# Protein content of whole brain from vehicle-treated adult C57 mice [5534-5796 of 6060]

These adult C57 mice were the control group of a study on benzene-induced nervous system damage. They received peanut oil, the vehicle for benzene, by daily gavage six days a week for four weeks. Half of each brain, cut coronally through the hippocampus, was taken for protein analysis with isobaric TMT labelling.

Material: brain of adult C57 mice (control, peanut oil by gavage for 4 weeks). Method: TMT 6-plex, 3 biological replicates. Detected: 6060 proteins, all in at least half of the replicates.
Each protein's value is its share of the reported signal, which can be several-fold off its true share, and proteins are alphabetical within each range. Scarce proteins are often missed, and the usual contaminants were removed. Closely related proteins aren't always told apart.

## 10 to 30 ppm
symbol,protein
Abcc9/Abcc3,ATP-binding cassette sub-family C member 9
Abhd17c,Alpha/beta hydrolase domain-containing protein 17C
Abi3,ABI gene family member 3
Abl1,Tyrosine-protein kinase ABL1
Ace2,Angiotensin-converting enzyme 2
Actl6a,Actin-like protein 6A
Ada,Adenosine deaminase
Alg9,"Alpha-1,2-mannosyltransferase ALG9"
Anapc10,Anaphase-promoting complex subunit 10
Ankh,Mineralization regulator ANKH
Ankrd13a,Ankyrin repeat domain-containing protein 13A
Ap5b1,AP-5 complex subunit beta-1
Apc2,Adenomatous polyposis coli protein 2
Apcs,Serum amyloid P-component
Appbp2,Amyloid protein-binding protein 2
Arap1,"Arf-GAP with Rho-GAP domain, ANK repeat and PH domain-containing protein 1"
Arb2a,Cotranscriptional regulator ARB2A
Arhgap6,Rho GTPase-activating protein 6
Arhgef25,Rho guanine nucleotide exchange factor 25
Ascc2,Activating signal cointegrator 1 complex subunit 2
Ascc3,Activating signal cointegrator 1 complex subunit 3
Atat1,Alpha-tubulin N-acetyltransferase 1
B3galt6,"Beta-1,3-galactosyltransferase 6"
Bckdk,Branched-chain alpha-ketoacid dehydrogenase kinase
Bend6,BEN domain-containing protein 6
Bex2,Protein BEX2
Brd1,Bromodomain-containing protein 1
Cbln1,Cerebellin-1
Cds1,Phosphatidate cytidylyltransferase 1
Cep135,Centrosomal protein of 135 kDa
Cep76,Centrosomal protein of 76 kDa
Cfb,Complement factor B
Chd8/Chd9/Chd7,Chromodomain-helicase-DNA-binding protein 8
Clcn4,H(+)/Cl(-) exchange transporter 4
Cnot6l,CCR4-NOT transcription complex subunit 6-like
COA4,"Cytochrome c oxidase assembly factor 4 homolog, mitochondrial"
Commd6,COMM domain-containing protein 6
Commd8,COMM domain-containing protein 8
Cpeb4,Cytoplasmic polyadenylation element-binding protein 4
Cptp,Ceramide-1-phosphate transfer protein
Csdc2,Cold shock domain-containing protein C2
Ctu1,Cytoplasmic tRNA 2-thiolation protein 1
Cwc22,Pre-mRNA-splicing factor CWC22 homolog
Cwf19l1,CWF19-like protein 1
Dab2,Disabled homolog 2
Dact3,Dapper homolog 3
Dbr1,Lariat debranching enzyme
Dcaf5,DDB1- and CUL4-associated factor 5
Dcun1d4,DCN1-like protein 4
Ddx25,ATP-dependent RNA helicase DDX25
Ddx41,Probable ATP-dependent RNA helicase DDX41
Dhps,Deoxyhypusine synthase
Dlg5,Disks large homolog 5
Dmap1,DNA methyltransferase 1-associated protein 1
Dnaaf10,Dynein axonemal assembly factor 10
Dnhd1,Dynein heavy chain domain-containing protein 1
Dpagt1/Ndufa6/Parp2,UDP-N-acetylglucosamine--dolichyl-phosphate N-acetylglucosaminephosphotransferase
Dpf3,Zinc finger protein DPF3
Dpy19l1,Protein C-mannosyl-transferase DPY19L1
Dpy19l4,Probable C-mannosyltransferase DPY19L4
Ecel1,Endothelin-converting enzyme-like 1
Edem3,ER degradation-enhancing alpha-mannosidase-like protein 3
Elac2,Zinc phosphodiesterase ELAC protein 2
Eloa,Elongin-A
Enc1,Ectoderm-neural cortex protein 1
Enpp5,Ectonucleotide pyrophosphatase/phosphodiesterase family member 5
Epb41l5,Band 4.1-like protein 5
Faim,Fas apoptotic inhibitory molecule 1
Fam135b,Protein FAM135B
Fam234a,Protein FAM234A
Fam98a,Protein FAM98A
Farp2,"FERM, ARHGEF and pleckstrin domain-containing protein 2"
Fbxo21,F-box only protein 21
Fbxw5,F-box/WD repeat-containing protein 5
Fchsd2,F-BAR and double SH3 domains protein 2
Fem1b,Protein fem-1 homolog B
Fkbp1a,Peptidyl-prolyl cis-trans isomerase FKBP1A
Flnc,Filamin-C
Flrt3,Leucine-rich repeat transmembrane protein FLRT3
Fmo1,Flavin-containing monooxygenase 1
Galm,Galactose mutarotase
Galnt1,Polypeptide N-acetylgalactosaminyltransferase 1
Gar1,H/ACA ribonucleoprotein complex subunit 1
Ggt1,Glutathione hydrolase 1 proenzyme
Gorab,RAB6-interacting golgin
Gorasp1,Golgi reassembly-stacking protein 1
Gpat4,Glycerol-3-phosphate acyltransferase 4
Grb10,Growth factor receptor-bound protein 10
Grik5,"Glutamate receptor ionotropic, kainate 5"
Gtf3c1,General transcription factor 3C polypeptide 1
Gtf3c2,General transcription factor 3C polypeptide 2
Gtf3c5,General transcription factor 3C polypeptide 5
Hddc3,"Guanosine-3',5'-bis(diphosphate) 3'-pyrophosphohydrolase MESH1"
Hs6st1/Hs6st3/Hs6st2,Heparan-sulfate 6-O-sulfotransferase 1
Hsd11b1,11-beta-hydroxysteroid dehydrogenase 1
Iba57,"Iron-sulfur cluster assembly factor IBA57, mitochondrial"
Ifit3,Interferon-induced protein with tetratricopeptide repeats 3
Ift56,Intraflagellar transport protein 56
Ift88,Intraflagellar transport protein 88 homolog
Ilvbl,2-hydroxyacyl-CoA lyase 2
Inpp4b,"Type II inositol 3,4-bisphosphate 4-phosphatase"
Inpp5e,Phosphatidylinositol polyphosphate 5-phosphatase type IV
Ints1,Integrator complex subunit 1
Irf2bpl,Probable E3 ubiquitin-protein ligase IRF2BPL
Kank3,KN motif and ankyrin repeat domain-containing protein 3
Kcnj6,G protein-activated inward rectifier potassium channel 2
Kctd6,BTB/POZ domain-containing protein KCTD6
Kdm3b,Lysine-specific demethylase 3B
Kif1c,Kinesin-like protein KIF1C
Klhl26,Kelch-like protein 26
Kpna2,Importin subunit alpha-1
Leo1,RNA polymerase-associated protein LEO1
Lgals9,Galectin-9
Lipe,Hormone-sensitive lipase
Lmbrd1,Lysosomal cobalamin transport escort protein LMBD1
Lonp2,"Lon protease homolog 2, peroxisomal"
Lpp,Lipoma-preferred partner homolog
Lrch1,Leucine-rich repeat and calponin homology domain-containing protein 1
Lrp4,Low-density lipoprotein receptor-related protein 4
Lrrc1,Leucine-rich repeat-containing protein 1
Lrrc8d,Volume-regulated anion channel subunit LRRC8D
Lrrk2,Leucine-rich repeat serine/threonine-protein kinase 2
Ltn1,E3 ubiquitin-protein ligase listerin
Lyrm2,LYR motif-containing protein 2
Magee1,Melanoma-associated antigen E1
Man1a2,"Mannosyl-oligosaccharide 1,2-alpha-mannosidase IB"
Map3k10,Mitogen-activated protein kinase kinase kinase 10
Map3k12,Mitogen-activated protein kinase kinase kinase 12
Mapk11,Mitogen-activated protein kinase 11
Mapk8ip2,C-Jun-amino-terminal kinase-interacting protein 2
Mapkap1,Target of rapamycin complex 2 subunit MAPKAP1
Mcm3ap,Germinal-center associated nuclear protein
Med4,Mediator of RNA polymerase II transcription subunit 4
Meis2/Meis1,Homeobox protein Meis2
Mepce,7SK snRNA methylphosphate capping enzyme
Mon1b,Vacuolar fusion protein MON1 homolog B
Mpp7,MAGUK p55 subfamily member 7
Mpped2/Mpped1,Metallophosphoesterase MPPED2
Mrc1,Macrophage mannose receptor 1
Mrm3,"rRNA methyltransferase 3, mitochondrial"
Mrpl17,Large ribosomal subunit protein bL17m
Mtmr10,Myotubularin-related protein 10
Mtrf1,"Peptide chain release factor 1, mitochondrial"
Myt1l,Myelin transcription factor 1-like protein
Nalf1,NALCN channel auxiliary factor 1
Ndn,Necdin
Nek7/Nek6,Serine/threonine-protein kinase Nek7
Nelfcd,Negative elongation factor D
Neurl4,Neuralized-like protein 4
Nfia,Nuclear factor 1 A-type
Nicol1,NELL2-interacting cell ontogeny regulator 1
Nipal3,NIPA-like protein 3
Nipbl,Nipped-B-like protein
Nol6,Nucleolar protein 6
Nptx2,Neuronal pentraxin-2
Npy,Pro-neuropeptide Y
Nuak1,NUAK family SNF1-like kinase 1
Nubp1,Cytosolic Fe-S cluster assembly factor NUBP1
Nup37,Nucleoporin Nup37
Nvl,Nuclear valosin-containing protein-like
Pank1,Pantothenate kinase 1
Pcnx3,Pecanex-like protein 3
Pde4dip,Myomegalin
Pex6,Peroxisomal ATPase PEX6
Pex7,Peroxisomal targeting signal 2 receptor
Pggt1b,Geranylgeranyl transferase type-1 subunit beta
Phf2,Lysine-specific demethylase PHF2
Phip,PH-interacting protein
Pigk,GPI-anchor transamidase
Pnkp,Bifunctional polynucleotide phosphatase/kinase
Polr2g,DNA-directed RNA polymerase II subunit RPB7
Pon3,Serum paraoxonase/lactonase 3
Ppp1r16b,Protein phosphatase 1 regulatory inhibitor subunit 16B
Ppt2,Lysosomal thioesterase PPT2
Prpf38a,Pre-mRNA-splicing factor 38A
Prpf39,Pre-mRNA-processing factor 39
Prr12,Proline-rich protein 12
Psme4,Proteasome activator complex subunit 4
Ptpru,Receptor-type tyrosine-protein phosphatase U
Pwp1,Periodic tryptophan protein 1 homolog
Qsox1,Sulfhydryl oxidase 1
Qtrt2,Queuine tRNA-ribosyltransferase accessory subunit 2
Rai1,Retinoic acid-induced protein 1
Rasip1,Ras-interacting protein 1
Rassf2,Ras association domain-containing protein 2
Rbbp5,Retinoblastoma-binding protein 5
Rbm15b,Putative RNA-binding protein 15B
Rcc1l,RCC1-like G exchanging factor-like protein
Rcsd1,CapZ-interacting protein
Rfesd,Rieske domain-containing protein
Rgs19,Regulator of G-protein signaling 19
Ric8b,Chaperone Ric-8B
Rigi,Antiviral innate immune response receptor RIG-I
Rnf170,E3 ubiquitin-protein ligase RNF170
Samd14,Sterile alpha motif domain-containing protein 14
Selenos,Selenoprotein S
Serpinc1,Antithrombin-III
Setdb1,Histone-lysine N-methyltransferase SETDB1
Sh3bp4,SH3 domain-binding protein 4
Shpk,Sedoheptulokinase
Slc25a21,Mitochondrial 2-oxodicarboxylate carrier
Slc25a33,Solute carrier family 25 member 33
Slc35d3,Solute carrier family 35 member D3
Slc35f1,Solute carrier family 35 member F1
Slc6a5,Sodium- and chloride-dependent glycine transporter 2
Slc7a6os,Probable RNA polymerase II nuclear localization protein SLC7A6OS
Slit3,Slit homolog 3 protein
Slitrk3,SLIT and NTRK-like protein 3
Slitrk4,SLIT and NTRK-like protein 4
Smg5,Nonsense-mediated mRNA decay factor SMG5
Smg9,Nonsense-mediated mRNA decay factor SMG9
Snrpd1,Small nuclear ribonucleoprotein Sm D1
Snx11,Sorting nexin-11
Spen,Msx2-interacting protein
Spock3,Testican-3
Spryd7,SPRY domain-containing protein 7
Ss18l1,Calcium-responsive transactivator
Stambpl1,AMSH-like protease
Stk10,Serine/threonine-protein kinase 10
Strip2,Striatin-interacting proteins 2
Sult1a1,Sulfotransferase 1A1
Sumf2,Inactive C-alpha-formylglycine-generating enzyme 2
Syne2,Nesprin-2
Tbc1d4,TBC1 domain family member 4
Tbl3,Transducin beta-like protein 3
Tdp2,Tyrosyl-DNA phosphodiesterase 2
Tgfbi,Transforming growth factor-beta-induced protein ig-h3
Thg1l,Probable tRNA(His) guanylyltransferase
Tmem229a,Transmembrane protein 229A
Tmem248,Transmembrane protein 248
Tmlhe,"Trimethyllysine dioxygenase, mitochondrial"
Tns2,Tensin-2
Tradd,Tumor necrosis factor receptor type 1-associated DEATH domain protein
Trim33,E3 ubiquitin-protein ligase TRIM33
Trim44,Tripartite motif-containing protein 44
Trip10,Cdc42-interacting protein 4
Trmt5,tRNA (guanine(37)-N(1))-methyltransferase
Trrap,Transformation/transcription domain-associated protein
Tspan15,Tetraspanin-15
Tspyl1,Testis-specific Y-encoded-like protein 1
Tssc4,U5 small nuclear ribonucleoprotein TSSC4
Tubb5,Tubulin beta-5 chain
Tut7,Terminal uridylyltransferase 7
Ubr5,E3 ubiquitin-protein ligase UBR5
Ulk3,Serine/threonine-protein kinase ULK3
Urb1,Nucleolar pre-ribosomal-associated protein 1
Usp39,Ubiquitin carboxyl-terminal hydrolase 39
Usp54,Ubiquitin carboxyl-terminal hydrolase 54
Vangl2,Vang-like protein 2
Vash1,Tubulinyl-Tyr carboxypeptidase 1
Vma21,Vacuolar ATPase assembly integral membrane protein Vma21
Vps26c,Vacuolar protein sorting-associated protein 26C
Vrk3,Serine/threonine-protein kinase VRK3
Vstm2b,V-set and transmembrane domain-containing protein 2B
Xkr4,XK-related protein 4
Xpo4,Exportin-4
Zbtb7a,Zinc finger and BTB domain-containing protein 7A
Zcchc8,Zinc finger CCHC domain-containing protein 8
Zfyve28,Lateral signaling target protein 2 homolog

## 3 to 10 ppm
gene,name
Dync2i2,Cytoplasmic dynein 2 intermediate chain 2
Gas2l1,GAS2-like protein 1
Mrto4,mRNA turnover protein 4 homolog
Pla2g4a,Cytosolic phospholipase A2